# Proximity labeling of the human proteasome with PSMA4-BirA* in HEK293 (Flp-In T-REx) cells versus free BirA* (1 to 258 of 517)

Human Flp-In T-REx 293 cells were engineered to express, on tetracycline induction, the promiscuous biotin ligase BirA* fused to PSMA4, an alpha-ring subunit of the 20S core particle of the proteasome. Cells were given biotin so the fusion would biotinylate proteins close to it, and biotinylated proteins were then captured on streptavidin beads. The comparison is against a line expressing BirA* alone, which labels proteins nonspecifically, so proteins enriched with the fusion are candidates for lying near the proteasome.

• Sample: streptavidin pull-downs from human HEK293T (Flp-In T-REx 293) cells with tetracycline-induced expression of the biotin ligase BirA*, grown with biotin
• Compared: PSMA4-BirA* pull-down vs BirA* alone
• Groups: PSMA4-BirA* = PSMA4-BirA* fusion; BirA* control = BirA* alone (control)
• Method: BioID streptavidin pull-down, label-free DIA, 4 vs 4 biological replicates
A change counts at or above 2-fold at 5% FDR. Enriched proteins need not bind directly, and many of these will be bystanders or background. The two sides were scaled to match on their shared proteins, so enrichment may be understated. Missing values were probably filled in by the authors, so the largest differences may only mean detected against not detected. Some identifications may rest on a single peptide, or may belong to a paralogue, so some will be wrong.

Of 4951 proteins tested, 517 were enriched.

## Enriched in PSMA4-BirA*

| gene name | description | factor | replicates agreeing |
| --- | --- | --- | --- |
| PSMA4 | Proteasome subunit alpha type-4 | 170× | 4/4 |
| PSMB6 | Proteasome subunit beta type-6 | 160× | 4/4 |
| PSMA1 | Proteasome subunit alpha type-1 | 91× | 4/4 |
| PSMA5 | Proteasome subunit alpha type-5 | 84× | 4/4 |
| PSMA2 | Proteasome subunit alpha type-2 | 68× | 4/4 |
| PSMG2 | Proteasome assembly chaperone 2 | 61× | 4/4 |
| PSMB7 | Proteasome subunit beta type-7 | 59× | 4/4 |
| PSMB1 | Proteasome subunit beta type-1 | 54× | 4/4 |
| PSMA3 | Proteasome subunit alpha type-3 | 53× | 4/4 |
| PSMA6 | Proteasome subunit alpha type-6 | 51× | 4/4 |
| PSMB5 | Proteasome subunit beta type-5 | 46× | 4/4 |
| PSMA7 | Proteasome subunit alpha type-7 | 44× | 4/4 |
| ATRIP | ATR-interacting protein | 39× | 4/4 |
| PSMB4 | Proteasome subunit beta type-4 | 38× | 4/4 |
| PSMB2 | Proteasome subunit beta type-2 | 32× | 4/4 |
| PSMB3 | Proteasome subunit beta type-3 | 29× | 4/4 |
| KCTD15 | BTB/POZ domain-containing protein KCTD15 | 25× | 4/4 |
| SIMC1 | SUMO-interacting motif-containing protein 1 | 24× | 4/4 |
| DFFB | DNA fragmentation factor subunit beta | 22× | 4/4 |
| PSMG1 | Proteasome assembly chaperone 1 | 20× | 4/4 |
| PSME3 | Proteasome activator complex subunit 3 | 19× | 4/4 |
| NCK2 | Cytoplasmic protein NCK2 | 16× | 4/4 |
| DEF8 | Differentially expressed in FDCP 8 homolog | 16× | 4/4 |
| PSMC6 | 26S proteasome regulatory subunit 10B | 15× | 4/4 |
| PSME3IP1 | PSME3-interacting protein | 14× | 4/4 |
| PSMD3 | 26S proteasome non-ATPase regulatory subunit 3 | 14× | 4/4 |
| PSMD7 | 26S proteasome non-ATPase regulatory subunit 7 | 11× | 4/4 |
| POMP | Proteasome maturation protein | 10× | 4/4 |
| COPS3 | COP9 signalosome complex subunit 3 | 8.9× | 4/4 |
| PSMC2 | 26S proteasome regulatory subunit 7 | 8.9× | 4/4 |
| COPS7B | COP9 signalosome complex subunit 7b | 8.7× | 4/4 |
| USP15 | Ubiquitin carboxyl-terminal hydrolase 15 | 8.7× | 4/4 |
| IPMK | Inositol polyphosphate multikinase | 8.5× | 4/4 |
| COPS2 | COP9 signalosome complex subunit 2 | 8.5× | 4/4 |
| PSME4 | Proteasome activator complex subunit 4 | 8.2× | 4/4 |
| SPATA18 | Mitochondria-eating protein | 7.5× | 4/4 |
| PSMG3 | Proteasome assembly chaperone 3 | 7× | 4/4 |
| COPS8 | COP9 signalosome complex subunit 8 | 7× | 4/4 |
| DNAH6 | Dynein axonemal heavy chain 6 | 6.9× | 4/4 |
| COPS4 | COP9 signalosome complex subunit 4 | 6.6× | 4/4 |
| GPS1 | COP9 signalosome complex subunit 1 | 6.6× | 4/4 |
| OTUD7B/OTUD7A | OTU domain-containing protein 7B | 6.6× | 4/4 |
| FBXO7 | F-box only protein 7 | 6.5× | 4/4 |
| CASP8AP2 | CASP8-associated protein 2 | 6.3× | 4/4 |
| PSMC3 | 26S proteasome regulatory subunit 6A | 6.2× | 4/4 |
| COPS6 | COP9 signalosome complex subunit 6 | 6× | 4/4 |
| GNPAT | Dihydroxyacetone phosphate acyltransferase | 5.9× | 4/4 |
| TRAF3IP1 | TRAF3-interacting protein 1 | 5.8× | 4/4 |
| SH3GLB2 | Endophilin-B2 | 5.8× | 4/4 |
| DMTN | Dematin | 5.7× | 4/4 |
| PSMD2 | 26S proteasome non-ATPase regulatory subunit 2 | 5.7× | 4/4 |
| ELP5 | Elongator complex protein 5 | 5.7× | 4/4 |
| PAAF1 | Proteasomal ATPase-associated factor 1 | 5.6× | 4/4 |
| MT-ND5 | NADH-ubiquinone oxidoreductase chain 5 | 5.5× | 4/4 |
| COPS7A | COP9 signalosome complex subunit 7a | 5.4× | 4/4 |
| FRS2 | Fibroblast growth factor receptor substrate 2 | 5.4× | 4/4 |
| UGGT2 | UDP-glucose:glycoprotein glucosyltransferase 2 | 5.2× | 4/4 |
| CCT8 | T-complex protein 1 subunit theta | 5.2× | 4/4 |
| SNX16 | Sorting nexin-16 | 5.1× | 4/4 |
| TOR1B | Torsin-1B | 5.1× | 4/4 |
| FAM171A2 | Protein FAM171A2 | 5.1× | 4/4 |
| PSMC4 | 26S proteasome regulatory subunit 6B | 5.1× | 4/4 |
| PSMD1 | 26S proteasome non-ATPase regulatory subunit 1 | 4.9× | 4/4 |
| PSMC5 | 26S proteasome regulatory subunit 8 | 4.9× | 4/4 |
| MTMR3 | Phosphatidylinositol-3,5-bisphosphate 3-phosphatase MTMR3 | 4.9× | 4/4 |
| VWA3B | von Willebrand factor A domain-containing protein 3B | 4.8× | 4/4 |
| CCDC92 | Coiled-coil domain-containing protein 92 | 4.7× | 4/4 |
| AKAP17A | A-kinase anchor protein 17A | 4.6× | 4/4 |
| RFX5 | DNA-binding protein RFX5 | 4.5× | 4/4 |
| SH3GL2 | Endophilin-A1 | 4.4× | 4/4 |
| JADE3 | Protein Jade-3 | 4.4× | 4/4 |
| NFKBIE | NF-kappa-B inhibitor epsilon | 4.3× | 4/4 |
| CEP43 | Centrosomal protein 43 | 4.3× | 4/4 |
| CDK13 | Cyclin-dependent kinase 13 | 4.3× | 4/4 |
| ENSA | Alpha-endosulfine | 4.3× | 4/4 |
| PUF60 | Poly(U)-binding-splicing factor PUF60 | 4.3× | 4/4 |
| VPS54 | Vacuolar protein sorting-associated protein 54 | 4.2× | 4/4 |
| SNX5 | Sorting nexin-5 | 4.2× | 4/4 |
| NUDT5 | ADP-sugar pyrophosphatase | 4.1× | 4/4 |
| WDR35 | WD repeat-containing protein 35 | 4.1× | 4/4 |
| NACC1 | Nucleus accumbens-associated protein 1 | 4.1× | 4/4 |
| ARFGEF3 | Brefeldin A-inhibited guanine nucleotide-exchange protein 3 | 4× | 4/4 |
| IQCB1 | IQ calmodulin-binding motif-containing protein 1 | 4× | 4/4 |
| FAM117B | Protein FAM117B | 4× | 4/4 |
| SH2B2 | SH2B adapter protein 2 | 4× | 4/4 |
| IGBP1 | Immunoglobulin-binding protein 1 | 4× | 4/4 |
| MAST4 | Microtubule-associated serine/threonine-protein kinase 4 | 3.9× | 4/4 |
| ZNRD2 | Protein ZNRD2 | 3.9× | 4/4 |
| ZNF830 | Zinc finger protein 830 | 3.9× | 4/4 |
| WDR48 | WD repeat-containing protein 48 | 3.9× | 4/4 |
| BACH2 | Transcription regulator protein BACH2 | 3.8× | 4/4 |
| PRKCSH | Glucosidase 2 subunit beta | 3.8× | 4/4 |
| COPS5 | COP9 signalosome complex subunit 5 | 3.8× | 4/4 |
| SNX6 | Sorting nexin-6 | 3.8× | 4/4 |
| PSMD6 | 26S proteasome non-ATPase regulatory subunit 6 | 3.8× | 4/4 |
| CCT7 | T-complex protein 1 subunit eta | 3.7× | 4/4 |
| AASDH | Beta-alanine-activating enzyme | 3.6× | 4/4 |
| PPP1R7 | Protein phosphatase 1 regulatory subunit 7 | 3.6× | 4/4 |
| R3HCC1L | Coiled-coil domain-containing protein R3HCC1L | 3.6× | 4/4 |
| GCFC2 | Intron Large complex component GCFC2 | 3.6× | 4/4 |
| ARHGEF6 | Rho guanine nucleotide exchange factor 6 | 3.6× | 4/4 |
| MIB1 | E3 ubiquitin-protein ligase MIB1 | 3.6× | 4/4 |
| EYA3 | Protein phosphatase EYA3 | 3.6× | 4/4 |
| SUGP1 | SURP and G-patch domain-containing protein 1 | 3.6× | 4/4 |
| BEND3 | BEN domain-containing protein 3 | 3.6× | 4/4 |
| ARHGEF17 | Rho guanine nucleotide exchange factor 17 | 3.6× | 4/4 |
| CHD6 | Chromodomain-helicase-DNA-binding protein 6 | 3.6× | 4/4 |
| SRSF11 | Serine/arginine-rich splicing factor 11 | 3.5× | 4/4 |
| PASK | PAS domain-containing serine/threonine-protein kinase | 3.5× | 4/4 |
| MLX | Max-like protein X | 3.4× | 4/4 |
| PPP6R2 | Serine/threonine-protein phosphatase 6 regulatory subunit 2 | 3.4× | 4/4 |
| TTC12 | Tetratricopeptide repeat protein 12 | 3.4× | 4/4 |
| DHPS | Deoxyhypusine synthase | 3.4× | 4/4 |
| CYLD | Ubiquitin carboxyl-terminal hydrolase CYLD | 3.4× | 4/4 |
| GEMIN2 | Gem-associated protein 2 | 3.4× | 4/4 |
| TAF2 | Transcription initiation factor TFIID subunit 2 | 3.4× | 4/4 |
| IRF2BP2 | Interferon regulatory factor 2-binding protein 2 | 3.4× | 4/4 |
| HIRIP3 | HIRA-interacting protein 3 | 3.4× | 4/4 |
| ARID3A | AT-rich interactive domain-containing protein 3A | 3.4× | 4/4 |
| CAMKK1 | Calcium/calmodulin-dependent protein kinase kinase 1 | 3.4× | 4/4 |
| FAM114A2 | Protein FAM114A2 | 3.4× | 4/4 |
| DFFA | DNA fragmentation factor subunit alpha | 3.4× | 4/4 |
| ZNF318 | Zinc finger protein 318 | 3.4× | 4/4 |
| SH3D19 | SH3 domain-containing protein 19 | 3.3× | 4/4 |
| SPDL1 | Protein Spindly | 3.3× | 4/4 |
| TNIK | TRAF2 and NCK-interacting protein kinase | 3.3× | 4/4 |
| WDR45 | WD repeat domain phosphoinositide-interacting protein 4 | 3.3× | 4/4 |
| FAM193A | Protein FAM193A | 3.3× | 4/4 |
| CDC26 | Anaphase-promoting complex subunit CDC26 | 3.3× | 4/4 |
| RTEL1 | Regulator of telomere elongation helicase 1 | 3.3× | 4/4 |
| WRN | Bifunctional 3'-5' exonuclease/ATP-dependent helicase WRN | 3.3× | 4/4 |
| GPALPP1 | GPALPP motifs-containing protein 1 | 3.3× | 4/4 |
| HAUS2 | HAUS augmin-like complex subunit 2 | 3.3× | 4/4 |
| SGF29 | SAGA-associated factor 29 | 3.3× | 4/4 |
| PPP6R1 | Serine/threonine-protein phosphatase 6 regulatory subunit 1 | 3.3× | 4/4 |
| TBC1D9B | TBC1 domain family member 9B | 3.3× | 4/4 |
| PHACTR4 | Phosphatase and actin regulator 4 | 3.2× | 4/4 |
| POLR3D | DNA-directed RNA polymerase III subunit RPC4 | 3.2× | 4/4 |
| MRPL40 | Large ribosomal subunit protein mL40 | 3.2× | 4/4 |
| RNF40 | E3 ubiquitin-protein ligase BRE1B | 3.2× | 4/4 |
| TRIR | Telomerase RNA component interacting RNase | 3.2× | 4/4 |
| STK38 | Serine/threonine-protein kinase 38 | 3.2× | 4/4 |
| ANKRD28 | Serine/threonine-protein phosphatase 6 regulatory ankyrin repeat subunit A | 3.2× | 4/4 |
| GABPA | GA-binding protein alpha chain | 3.2× | 4/4 |
| PLEKHA1 | Pleckstrin homology domain-containing family A member 1 | 3.1× | 4/4 |
| SREK1 | Splicing regulatory glutamine/lysine-rich protein 1 | 3.1× | 4/4 |
| NELFCD | Negative elongation factor C/D | 3.1× | 4/4 |
| LRCH3 | DISP complex protein LRCH3 | 3.1× | 4/4 |
| FTSJ1 | tRNA (cytidine(32)/guanosine(34)-2'-O)-methyltransferase | 3.1× | 4/4 |
| RINT1 | RAD50-interacting protein 1 | 3.1× | 4/4 |
| FAM135A | Protein FAM135A | 3.1× | 4/4 |
| ZNF131 | Zinc finger protein 131 | 3.1× | 4/4 |
| SNCA | Alpha-synuclein | 3.1× | 4/4 |
| RABGEF1 | Rab5 GDP/GTP exchange factor | 3.1× | 4/4 |
| UXT | Protein UXT | 3.1× | 4/4 |
| EPHA2 | Ephrin type-A receptor 2 | 3.1× | 4/4 |
| PSMD10 | 26S proteasome non-ATPase regulatory subunit 10 | 3.1× | 4/4 |
| OSBPL6 | Oxysterol-binding protein-related protein 6 | 3.1× | 4/4 |
| TAF7 | Transcription initiation factor TFIID subunit 7 | 3.1× | 4/4 |
| NUTF2 | Nuclear transport factor 2 | 3.1× | 4/4 |
| TRAF2 | TNF receptor-associated factor 2 | 3× | 4/4 |
| CCDC8 | Coiled-coil domain-containing protein 8 | 3× | 4/4 |
| ARHGEF28 | Rho guanine nucleotide exchange factor 28 | 3× | 4/4 |
| NEDD1 | Protein NEDD1 | 3× | 4/4 |
| TRPM7 | Transient receptor potential cation channel subfamily M member 7 | 3× | 4/4 |
| PPP1CA | Serine/threonine-protein phosphatase PP1-alpha catalytic subunit | 3× | 4/4 |
| RAD18 | E3 ubiquitin-protein ligase RAD18 | 3× | 4/4 |
| THOC1 | THO complex subunit 1 | 3× | 4/4 |
| ATM | Serine-protein kinase ATM | 3× | 4/4 |
| DDX42 | ATP-dependent RNA helicase DDX42 | 3× | 4/4 |
| SKA3 | Spindle and kinetochore-associated protein 3 | 3× | 4/4 |
| ZNF423/ZNF521 | Zinc finger protein 423 | 3× | 4/4 |
| PALLD | Palladin | 3× | 4/4 |
| PSME1 | Proteasome activator complex subunit 1 | 2.9× | 4/4 |
| LAMA4 | Laminin subunit alpha-4 | 2.9× | 4/4 |
| NFATC1 | Nuclear factor of activated T-cells, cytoplasmic 1 | 2.9× | 4/4 |
| ERICH5 | Glutamate-rich protein 5 | 2.9× | 4/4 |
| GPRASP2 | G-protein coupled receptor-associated sorting protein 2 | 2.9× | 4/4 |
| PFDN1 | Prefoldin subunit 1 | 2.9× | 4/4 |
| ANKS3 | Ankyrin repeat and SAM domain-containing protein 3 | 2.9× | 4/4 |
| HIVEP1 | Zinc finger protein 40 | 2.9× | 4/4 |
| WASHC3 | WASH complex subunit 3 | 2.9× | 4/4 |
| LCORL | Ligand-dependent nuclear receptor corepressor-like protein | 2.8× | 4/4 |
| CCDC85C | Coiled-coil domain-containing protein 85C | 2.8× | 4/4 |
| LMF2 | Lipase maturation factor 2 | 2.8× | 4/4 |
| ZBED4 | Zinc finger BED domain-containing protein 4 | 2.8× | 4/4 |
| PSMD13 | 26S proteasome non-ATPase regulatory subunit 13 | 2.8× | 4/4 |
| TFIP11 | Tuftelin-interacting protein 11 | 2.8× | 4/4 |
| EXOC3 | Exocyst complex component 3 | 2.8× | 4/4 |
| PSMC1 | 26S proteasome regulatory subunit 4 | 2.8× | 4/4 |
| ELP6 | Elongator complex protein 6 | 2.8× | 4/4 |
| PPP4R2 | Serine/threonine-protein phosphatase 4 regulatory subunit 2 | 2.8× | 4/4 |
| TBKBP1 | TANK-binding kinase 1-binding protein 1 | 2.8× | 4/4 |
| CNOT9 | CCR4-NOT transcription complex subunit 9 | 2.8× | 4/4 |
| ANKS1A | Ankyrin repeat and SAM domain-containing protein 1A | 2.8× | 4/4 |
| CDK11B | Cyclin-dependent kinase 11B | 2.8× | 4/4 |
| GPATCH11 | G patch domain-containing protein 11 | 2.8× | 4/4 |
| MSANTD2 | Myb/SANT-like DNA-binding domain-containing protein 2 | 2.8× | 4/4 |
| PXN | Paxillin | 2.7× | 4/4 |
| CEP131 | Centrosomal protein of 131 kDa | 2.7× | 4/4 |
| EXO1 | Exonuclease 1 | 2.7× | 4/4 |
| BTBD8 | BTB/POZ domain-containing protein 8 | 2.7× | 4/4 |
| USP14 | Ubiquitin carboxyl-terminal hydrolase 14 | 2.7× | 4/4 |
| CTIF | CBP80/20-dependent translation initiation factor | 2.7× | 4/4 |
| NELFE | Negative elongation factor E | 2.7× | 4/4 |
| HAUS1 | HAUS augmin-like complex subunit 1 | 2.7× | 4/4 |
| BCAR1 | Breast cancer anti-estrogen resistance protein 1 | 2.7× | 4/4 |
| UBN1 | Ubinuclein-1 | 2.7× | 4/4 |
| MAPT | Microtubule-associated protein tau | 2.7× | 4/4 |
| MICAL3 | [F-actin]-monooxygenase MICAL3 | 2.7× | 4/4 |
| PRPF3 | U4/U6 small nuclear ribonucleoprotein Prp3 | 2.7× | 4/4 |
| MLLT1 | Protein ENL | 2.7× | 4/4 |
| TNPO2 | Transportin-2 | 2.7× | 4/4 |
| CEP44 | Centrosomal protein of 44 kDa | 2.7× | 4/4 |
| CORO1B | Coronin-1B | 2.7× | 4/4 |
| RBM20 | RNA-binding protein 20 | 2.7× | 4/4 |
| DHX16 | Pre-mRNA-splicing factor ATP-dependent RNA helicase DHX16 | 2.7× | 4/4 |
| OSBPL3 | Oxysterol-binding protein-related protein 3 | 2.7× | 4/4 |
| SAP30BP | SAP30-binding protein | 2.7× | 4/4 |
| NKTR | NK-tumor recognition protein | 2.7× | 4/4 |
| RFXAP | Regulatory factor X-associated protein | 2.7× | 4/4 |
| KCTD3 | BTB/POZ domain-containing protein KCTD3 | 2.6× | 4/4 |
| RTN3 | Reticulon-3 | 2.6× | 4/4 |
| LASP1 | LIM and SH3 domain protein 1 | 2.6× | 4/4 |
| MYBL2 | Myb-related protein B | 2.6× | 4/4 |
| KNSTRN | Small kinetochore-associated protein | 2.6× | 4/4 |
| ODF2L | Protein BCAP | 2.6× | 4/4 |
| ARID3B | AT-rich interactive domain-containing protein 3B | 2.6× | 4/4 |
| MOB2 | MOB kinase activator 2 | 2.6× | 4/4 |
| GEMIN7 | Gem-associated protein 7 | 2.6× | 4/4 |
| SYNJ1 | Synaptojanin-1 | 2.6× | 4/4 |
| CAMSAP1 | Calmodulin-regulated spectrin-associated protein 1 | 2.6× | 4/4 |
| ILKAP | Integrin-linked kinase-associated serine/threonine phosphatase 2C | 2.6× | 4/4 |
| KBTBD7 | Kelch repeat and BTB domain-containing protein 7 | 2.6× | 4/4 |
| ASCC1 | Activating signal cointegrator 1 complex subunit 1 | 2.6× | 4/4 |
| STRN | Striatin | 2.6× | 4/4 |
| NANP | N-acylneuraminate-9-phosphatase | 2.6× | 4/4 |
| TEX2 | Testis-expressed protein 2 | 2.6× | 4/4 |
| PSME2 | Proteasome activator complex subunit 2 | 2.6× | 4/4 |
| CCNL2 | Cyclin-L2 | 2.6× | 4/4 |
| GOLGA5 | Golgin subfamily A member 5 | 2.6× | 4/4 |
| RPS6KC1 | Ribosomal protein S6 kinase delta-1 | 2.6× | 4/4 |
| EPM2AIP1 | EPM2A-interacting protein 1 | 2.6× | 4/4 |
| CTNNAL1 | Alpha-catulin | 2.6× | 4/4 |
| PCM1 | Pericentriolar material 1 protein | 2.6× | 4/4 |
| HAUS6 | HAUS augmin-like complex subunit 6 | 2.6× | 4/4 |
| TBC1D2B | TBC1 domain family member 2B | 2.6× | 4/4 |
| SNCB | Beta-synuclein | 2.6× | 4/4 |
| KANSL3 | KAT8 regulatory NSL complex subunit 3 | 2.6× | 4/4 |
| TBC1D15 | TBC1 domain family member 15 | 2.6× | 4/4 |
| GID8 | Glucose-induced degradation protein 8 homolog | 2.5× | 4/4 |
| BICD2 | Protein bicaudal D homolog 2 | 2.5× | 4/4 |
| SDCCAG8 | Serologically defined colon cancer antigen 8 | 2.5× | 4/4 |
| ARHGAP35 | Rho GTPase-activating protein 35 | 2.5× | 4/4 |
| SIN3B | Paired amphipathic helix protein Sin3b | 2.5× | 4/4 |
| EPS15L1 | Epidermal growth factor receptor substrate 15-like 1 | 2.5× | 4/4 |
| TADA1 | Transcriptional adapter 1 | 2.5× | 4/4 |
| NF2 | Merlin | 2.5× | 4/4 |

The most enriched proteins are nearly all 20S core subunits from both the alpha and beta rings, together with the assembly chaperones PSMG1 and PSMG2, the activator PSME3 (PA28γ) and its partner PSME3IP1. 19S regulatory subunits such as PSMC6 and PSMD3 are enriched less strongly, consistent with a tag sitting on the alpha ring of the core. Enrichment here reflects proximity to the bait relative to free BirA*, not cellular abundance, and a few strongly enriched non-proteasomal proteins such as ATRIP, KCTD15 and DFFB still need independent confirmation.